Title: Staphylococcus aureus tetR Biofilm operon icaADBC HTH-type negative transcriptional regulator IcaR

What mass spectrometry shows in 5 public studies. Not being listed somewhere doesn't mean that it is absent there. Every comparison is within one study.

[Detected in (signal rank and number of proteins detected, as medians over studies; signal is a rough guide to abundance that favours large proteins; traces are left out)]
- cultured cells: rank 770 of 1500 (5 studies, 470 to 880)

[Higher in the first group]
- 16 h vs 3 h of growth, in secreted proteins from Staphylococcus aureus USA300 LAC cultures grown in TSB: 2x (n=4)

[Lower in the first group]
- 500 µM 2,2-dipyridyl (6 h) vs untreated, in Staphylococcus aureus USA300 LAC wild-type cells grown in TSB: 1.8x (n=3)
- 6 h vs 3 h of growth, in secreted proteins from Staphylococcus aureus USA300 LAC cultures grown in TSB: 2x (n=4)
- growth on bovine serum vs growth on BHI, in Staphylococcus aureus JE2 (MRSA) cultures grown on agar: 2.2x (n=5)
- growth in milk vs growth on BHI, in Staphylococcus aureus JE2 (MRSA) cultures grown on agar: 1.9x (n=5)

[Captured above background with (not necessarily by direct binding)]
- 6 µM L15 probe vs DMSO, in Staphylococcus aureus USA300 Lac (JE2) cells, UV-irradiated, biotin-clicked and streptavidin-enriched: 2.1x (n=4)